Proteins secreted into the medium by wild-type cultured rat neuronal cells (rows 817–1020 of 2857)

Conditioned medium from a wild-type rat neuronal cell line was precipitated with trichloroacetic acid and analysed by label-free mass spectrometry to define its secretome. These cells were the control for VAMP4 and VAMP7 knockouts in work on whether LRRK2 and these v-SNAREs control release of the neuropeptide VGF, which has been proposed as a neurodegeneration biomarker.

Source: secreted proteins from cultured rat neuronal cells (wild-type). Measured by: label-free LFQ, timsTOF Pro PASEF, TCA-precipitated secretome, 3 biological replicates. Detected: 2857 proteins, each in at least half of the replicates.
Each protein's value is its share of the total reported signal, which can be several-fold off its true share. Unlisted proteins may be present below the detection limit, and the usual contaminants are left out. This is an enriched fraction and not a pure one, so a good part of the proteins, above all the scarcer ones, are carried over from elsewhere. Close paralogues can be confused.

| gene name | description | abundance (%) | known location |
| --- | --- | --- | --- |
| Xpnpep1 | Xaa-Pro aminopeptidase 1 | 0.021 | cytoplasm |
| Nckap1 | Nck-associated protein 1 | 0.021 | cell membrane and cell projection |
| Ampd3 | AMP deaminase 3 | 0.021 |  |
| Cars1 | Cysteine--tRNA ligase, cytoplasmic | 0.021 |  |
| St8sia3 | ST8 alpha-N-acetyl-neuraminide alpha-2,8-sialyltransferase 3 | 0.021 |  |
| Arsa | Arylsulfatase A | 0.021 |  |
| Adam10 | Disintegrin and metalloproteinase domain-containing protein 10 | 0.021 | cell membrane and Golgi |
| Dusp3 | Dual specificity protein phosphatase | 0.021 |  |
| Twsg1 | Twisted gastrulation BMP signaling modulator 1 | 0.021 |  |
| Ptprn | Receptor-type tyrosine-protein phosphatase-like N | 0.021 | membrane and cytoplasmic vesicle |
| Ssrp1 | FACT complex subunit SSRP1 | 0.021 | nucleus and chromosome |
| Tgfb3 | Transforming growth factor beta-3 proprotein | 0.021 | secreted and extracellular space |
| Ppm1a | Protein phosphatase 1A | 0.021 | nucleus and cytoplasm |
| Ppm1f | Protein phosphatase 1F | 0.021 |  |
| Snx2 | Sorting nexin-2 | 0.02 |  |
| Plcb3 | 1-phosphatidylinositol 4,5-bisphosphate phosphodiesterase beta-3 | 0.02 | cytoplasm and membrane |
| Fbxo2 | Neural F box protein NFB42 | 0.02 |  |
| Tagln3 | Transgelin-3 | 0.02 |  |
| Rpl19 | Large ribosomal subunit protein eL19 | 0.02 | cytoplasm |
| Kif5c | Kinesin heavy chain isoform 5C | 0.02 | cytoplasm and cytoskeleton |
| Sugt1 | Protein SGT1 homolog | 0.02 | cytoplasm and nucleus |
| Eif4b | Eukaryotic translation initiation factor 4B | 0.02 |  |
| Ezr | Ezrin | 0.02 | apical cell membrane and cell projection |
| Myg1 | MYG1 exonuclease | 0.02 | nucleus and nucleoplasm |
| Wdr45b | WD repeat domain phosphoinositide-interacting protein 3 | 0.02 |  |
| Mybbp1a | Myb-binding protein 1A | 0.02 | nucleus and nucleolus |
| Snrnp200 | U5 small nuclear ribonucleoprotein 200 kDa helicase | 0.02 | nucleus |
| Smpdl3b | Acid sphingomyelinase-like phosphodiesterase | 0.02 |  |
| Rpl36a | Large ribosomal subunit protein eL42 | 0.02 | cytoplasm |
| Tial1 | Nucleolysin TIAR | 0.02 |  |
| Nfasc | Neurofascin | 0.02 | cell membrane |
| Impdh2 | Inosine-5'-monophosphate dehydrogenase 2 | 0.02 | cytoplasm and nucleus |
| Rab5c | small monomeric GTPase | 0.02 |  |
| Eif3j | Eukaryotic translation initiation factor 3 subunit J | 0.02 | cytoplasm |
| Ifi30 | Gamma-interferon-inducible lysosomal thiol reductase | 0.02 | secreted and lysosome |
| Ddx3y |  | 0.02 |  |
| Ids | Iduronate 2-sulfatase | 0.02 |  |
| Aars1 | Alanine--tRNA ligase, cytoplasmic | 0.02 | cytoplasm and nucleus |
| Pcdha4 | Cadherin-related neuronal receptor 13 | 0.02 |  |
| Nutf2 | Nuclear transport factor 2 | 0.02 | cytoplasm and cytosol |
| Ubap2l | Atp8b2 protein | 0.02 |  |
| Snx27 | Sorting nexin-27 | 0.02 | early endosome membrane and cytoplasm |
| Acp2 | Lysosomal acid phosphatase | 0.019 | lysosome |
| Pld3 | 5'-3' exonuclease PLD3 | 0.019 | endoplasmic reticulum and lysosome |
| Rtn4rl1 | Reticulon-4 receptor-like 1 | 0.019 | cell membrane and membrane raft |
| Nars1 | Asparagine--tRNA ligase, cytoplasmic | 0.019 |  |
| Eif6 | Eukaryotic translation initiation factor 6 | 0.019 | cytoplasm and nucleus |
| Inpp1 |  | 0.019 |  |
| Gart | Trifunctional purine biosynthetic protein adenosine-3 | 0.019 |  |
| Rpl38 | Large ribosomal subunit protein eL38 | 0.019 | cytoplasm |
| Rpl22l2 | Ribosomal protein L22-like 2 | 0.019 |  |
| Lims1 | LIM and senescent cell antigen-like-containing domain protein | 0.019 |  |
| Impa1 | Inositol monophosphatase 1 | 0.019 | cytoplasm |
| Enpp5 | Ectonucleotide pyrophosphatase/phosphodiesterase family member 5 | 0.019 | membrane |
| Smpd1 | Sphingomyelin phosphodiesterase | 0.019 |  |
| Aco2 | Aconitate hydratase, mitochondrial | 0.019 | mitochondrion |
| Sf3b2 | Splicing factor 3b, subunit 2 | 0.019 |  |
| Enoph1 | Enolase-phosphatase E1 | 0.019 | cytoplasm and nucleus |
| Tpm4 | Tropomyosin alpha-4 chain | 0.019 | cytoplasm and cytoskeleton |
| Ola1 | Obg-like ATPase 1 | 0.019 | cytoplasm and nucleus |
| Dpysl5 | Dihydropyrimidinase-related protein 5 | 0.019 | cytoplasm |
| Actbl2 | Actin, beta-like 2 | 0.019 |  |
| Yars1 | Tyrosine--tRNA ligase, cytoplasmic | 0.019 | cytoplasm and nucleus |
| Mapk3 | Mitogen-activated protein kinase 3 | 0.019 | cytoplasm and nucleus |
| Pfdn2 | Prefoldin subunit 2 | 0.019 | nucleus and cytoplasm |
| Hnrnpdl | Heterogeneous nuclear ribonucleoprotein D-like | 0.019 | nucleus and cytoplasm |
| Magoh | Protein mago nashi homolog | 0.019 | nucleus and cytoplasm |
| Arpc3 | Actin-related protein 2/3 complex subunit 3 | 0.019 |  |
| Ube2d3/Ube2d2/Ube2d2b/… | Ubiquitin-conjugating enzyme E2 D3 | 0.019 | cell membrane and endosome membrane |
| Ap1g1 | AP-1 complex subunit gamma | 0.019 |  |
| Eloc | Elongin-C | 0.019 | nucleus |
| C1qtnf9 | Adiponectin f1 | 0.019 |  |
| Mthfd1 | C-1-tetrahydrofolate synthase, cytoplasmic | 0.019 | cytoplasm |
| Wdr12 | Ribosome biogenesis protein WDR12 | 0.019 | nucleus and nucleolus |
| Ano6 | Anoctamin | 0.019 |  |
| Ptprs | Receptor-type tyrosine-protein phosphatase S | 0.019 | cell membrane and cell projection |
| Aldh7a1 | Alpha-aminoadipic semialdehyde dehydrogenase | 0.019 | cytoplasm and cytosol |
| LOC102546963 |  | 0.019 |  |
| Gmfb | Glia maturation factor beta | 0.019 |  |
| Fuca2 | Plasma alpha-L-fucosidase | 0.019 | secreted |
| Psat1 | Phosphoserine aminotransferase | 0.019 |  |
| Acaca | Acetyl-CoA carboxylase 1 | 0.019 | cytoplasm and cytosol |
| Usp7 | Ubiquitin carboxyl-terminal hydrolase 7 | 0.019 | nucleus and cytoplasm |
| Ddr1 | Epithelial discoidin domain-containing receptor 1 | 0.019 | cell membrane |
| Ppp3ca | Protein phosphatase 3 catalytic subunit alpha | 0.019 | cytoplasm and cell membrane |
| Septin9 | Septin-9 | 0.019 | cytoplasm and cytoskeleton |
| Ppp6c | Serine/threonine-protein phosphatase 6 catalytic subunit | 0.019 | mitochondrion and cytoplasm |
| Tfrc | Transferrin receptor protein 1 | 0.019 | cell membrane and melanosome |
| Slc16a3 | Monocarboxylate transporter 4 | 0.019 | cell membrane and basolateral cell membrane |
| Ak1 | Adenylate kinase isoenzyme 1 | 0.018 | cytoplasm |
| Aacs | Acetoacetyl-CoA synthetase | 0.018 | cytoplasm and cytosol |
| Neo1 | Neogenin | 0.018 | cell membrane |
| Gnb5 | Guanine nucleotide-binding protein subunit beta-5 | 0.018 | membrane |
| Rpl12 | Large ribosomal subunit protein uL11 | 0.018 | cytoplasm |
| Ppp5c | Serine/threonine-protein phosphatase 5 | 0.018 | nucleus and cytoplasm |
| Prkacb | cAMP-dependent protein kinase catalytic subunit beta | 0.018 | cytoplasm and cell membrane |
| Osbp | Oxysterol-binding protein | 0.018 |  |
| Mvp | Major vault protein | 0.018 | cytoplasm and nucleus |
| Ap1b1 | AP-1 complex subunit beta-1 | 0.018 | Golgi and cytoplasmic vesicle |
| Slc38a2 | Sodium-coupled neutral amino acid symporter 2 | 0.018 | cell membrane |
| Arrb1 | Beta-arrestin-1 | 0.018 | cytoplasm and nucleus |
| Plxnb2 | Plexin B2 | 0.018 |  |
| Ppp6r3 | Protein phosphatase 6, regulatory subunit 3 | 0.018 |  |
| Farsb | Phenylalanine--tRNA ligase beta subunit | 0.018 |  |
| Sh3bgrl2 | SH3 domain-binding glutamic acid-rich-like protein | 0.018 |  |
| Chkb | Choline/ethanolamine kinase | 0.018 |  |
| Septin5 | Septin-5 | 0.018 | cytoplasm and cytoskeleton |
| Rpl37a | Large ribosomal subunit protein eL43 | 0.018 | cytoplasm |
| Slc12a2 | Na-K-Cl cotransporter | 0.018 |  |
| Hcfc1 | Host cell factor 1 | 0.018 | cytoplasm and nucleus |
| Vps45 | Vacuolar protein sorting-associated protein 45 | 0.018 | Golgi and endosome membrane |
| Rps15 | Small ribosomal subunit protein uS19 | 0.018 | cytoplasm |
| Syn2 | Synapsin-2 | 0.018 | synapse |
| Rpl23a | Large ribosomal subunit protein uL23 | 0.018 | cytoplasm and nucleus |
| Stx1a | Syntaxin-1A | 0.018 | cytoplasmic vesicle and secretory vesicle |
| Gss | Glutathione synthetase | 0.018 |  |
| Mri1 | Methylthioribose-1-phosphate isomerase | 0.018 | cytoplasm and nucleus |
| Purb | Transcriptional regulator protein Pur-beta | 0.018 | nucleus |
| Yes1 | Tyrosine-protein kinase Yes | 0.018 | cell membrane and cytoplasm |
| Khsrp | Far upstream element-binding protein 2 | 0.018 | nucleus and cytoplasm |
| Dync1li1 | Cytoplasmic dynein 1 light intermediate chain 1 | 0.018 | cytoplasm and chromosome |
| Camk4 | Calcium/calmodulin-dependent protein kinase type IV | 0.018 | cytoplasm and nucleus |
| C1r | Complement C1r subcomponent | 0.018 |  |
| Uba5 | Ubiquitin-like modifier-activating enzyme 5 | 0.018 | cytoplasm and nucleus |
| Lamc1 | Laminin subunit gamma-1 | 0.018 |  |
| Txndc5 | Thioredoxin domain-containing protein 5 | 0.018 |  |
| Capn5 | Calpain-5 | 0.018 |  |
| Cab39 | Calcium binding protein 39 | 0.018 |  |
| Psmd13 | 26S proteasome non-ATPase regulatory subunit 13 | 0.018 |  |
| B4gat1 | Beta-1,4-glucuronyltransferase 1 | 0.018 |  |
| Eif2a | Eukaryotic translation initiation factor 2A | 0.018 |  |
| Adsl | Adenylosuccinate lyase | 0.018 |  |
| Tubb4a |  | 0.018 |  |
| Glo1 | Lactoylglutathione lyase | 0.018 |  |
| NET | Transporter | 0.018 |  |
| Tub | Tubby protein homolog | 0.017 | cytoplasm and nucleus |
| Hdac2 | Histone deacetylase | 0.017 |  |
| Dbnl | Drebrin-like protein | 0.017 | cytoplasm and cytoskeleton |
| Plxna4 | Plexin-A4 | 0.017 |  |
| Rtn4 | Reticulon-4 | 0.017 | endoplasmic reticulum and cell membrane |
| Mtap | S-methyl-5-thioadenosine phosphorylase | 0.017 |  |
| Pcbd1 | Pterin-4-alpha-carbinolamine dehydratase | 0.017 | cytoplasm and nucleus |
| Gsta6 | Glutathione S-transferase A6 | 0.017 | cytoplasm |
| Dctn2 | Dynactin subunit 2 | 0.017 | cytoplasm and cytoskeleton |
| Pgls | 6-phosphogluconolactonase | 0.017 | cytoplasm |
| Ostf1 | Osteoclast-stimulating factor 1 | 0.017 | cytoplasm |
| Jag2 | Protein jagged-2 | 0.017 | membrane |
| Rnmt | mRNA cap guanine-N(7) methyltransferase | 0.017 | nucleus |
| Rpl13a | Large ribosomal subunit protein uL13 | 0.017 | cytoplasm |
| Arsb | Arylsulfatase B | 0.017 | lysosome and cell surface |
| Pura | Transcriptional activator protein Pur-alpha | 0.017 | nucleus |
| Ide | Insulin-degrading enzyme | 0.017 | cytoplasm and cytosol |
| Mgat5 | Alpha-1,6-mannosylglycoprotein 6-beta-N-acetylglucosaminyltransferase A | 0.017 | Golgi and secreted |
| Tnpo3 | Transportin 3 | 0.017 |  |
| Adprs | ADP-ribosylhydrolase ARH3 | 0.017 |  |
| Crkl | Crk-like protein | 0.017 |  |
| Gns | N-acetylglucosamine-6-sulfatase | 0.017 |  |
| Prkag1 | 5'-AMP-activated protein kinase subunit gamma-1 | 0.017 |  |
| Copb2 | Coatomer subunit beta' | 0.017 | cytoplasm and cytosol |
| Slc7a5 | Large neutral amino acids transporter small subunit 1 | 0.017 | apical cell membrane and cell membrane |
| Cops2 | COP9 signalosome complex subunit 2 | 0.017 | cytoplasm and nucleus |
| Xylt1 | Xylosyltransferase 1 | 0.017 | Golgi |
| Plcb4 | 1-phosphatidylinositol 4,5-bisphosphate phosphodiesterase beta-4 | 0.017 | cell membrane |
| Arpc4 |  | 0.017 |  |
| Rab2a | Ras-related protein Rab-2A | 0.017 | endoplasmic reticulum and melanosome |
| Psmd4 |  | 0.017 |  |
| Iars1 | Isoleucine--tRNA ligase, cytoplasmic | 0.017 |  |
| Prpsap2 | Phosphoribosyl pyrophosphate synthase-associated protein 2 | 0.017 |  |
| Rab1b | Ras-related protein Rab-1B | 0.017 | cytoplasm and membrane |
| Sf3a3 | Splicing factor 3a, subunit 3 | 0.017 |  |
| Rpl27a | Large ribosomal subunit protein uL15 | 0.017 | cytoplasm |
| Ehd3 | EH domain-containing protein 3 | 0.017 | recycling endosome membrane and cell membrane |
| Tnpo1 | Transportin-1 | 0.017 |  |
| Psmg3 | Proteasome assembly chaperone 3 | 0.016 |  |
| Glipr2 | GLI pathogenesis-related 2 | 0.016 |  |
| Anlnl1 | Anillin | 0.016 |  |
| Nherf1 | Na(+)/H(+) exchange regulatory cofactor NHE-RF1 | 0.016 | cytoplasm and apical cell membrane |
| Asrgl1 | Isoaspartyl peptidase/L-asparaginase | 0.016 | cytoplasm |
| Sec23b | Protein transport protein SEC23 | 0.016 |  |
| Xrn1 | 5'-3' exoribonuclease 1 | 0.016 |  |
| Lnpep | Leucyl-cystinyl aminopeptidase | 0.016 | cell membrane and endomembrane system |
| Ppp1r7 | Protein phosphatase 1 regulatory subunit 7 | 0.016 | nucleus |
| Gpc6 | Glypican 6 | 0.016 |  |
| Mgam | Maltase-glucoamylase 2 | 0.016 |  |
| Pdxp | Chronophin | 0.016 | cytoplasm and cytosol |
| Dazap1 | DAZ-associated protein 1 | 0.016 |  |
| Tcof1 | Treacle ribosome biogenesis factor 1 | 0.016 |  |
| Atg4b | Cysteine protease ATG4B | 0.016 | cytoplasm and cytosol |
| Babam2 | BRISC and BRCA1-A complex member 2 | 0.016 | cytoplasm and nucleus |
| Dync1li2 | Cytoplasmic dynein 1 light intermediate chain 2 | 0.016 | cytoplasm and cytoskeleton |
| Psmd9 | 26S proteasome non-ATPase regulatory subunit 9 | 0.016 |  |
| Fcgbp | Mucin-2 | 0.016 |  |
| Map2k1 | Dual specificity mitogen-activated protein kinase kinase 1 | 0.016 | cytoplasm and cytoskeleton |
| Rps23 | Small ribosomal subunit protein uS12 | 0.016 | cytoplasm and cytosol |
| Slc44a2 | Choline transporter-like protein 2 | 0.016 | cell membrane and mitochondrion |
| Hspa1b/Hspa1a | Heat shock 70 kDa protein 1B | 0.016 | cytoplasm and cytoskeleton |
| Plbd2 | Putative phospholipase B-like 2 | 0.016 | lysosome |
| Ahcyl2 | Adenosylhomocysteinase | 0.016 |  |
| Scyl1 | N-terminal kinase-like protein | 0.016 | cytoplasm and cytoskeleton |
| Lancl3 | LanC-like protein 3 | 0.016 |  |
| Cmbl | Carboxymethylenebutenolidase homolog | 0.016 | cytoplasm and cytosol |
| Mapre3 | Microtubule-associated protein RP/EB family member 3 | 0.016 | cytoplasm and cytoskeleton |
| Gabarapl2 | Gamma-aminobutyric acid receptor-associated protein-like 2 | 0.016 | cytoplasmic vesicle and autophagosome |
| Tln2 | Talin 2 | 0.016 |  |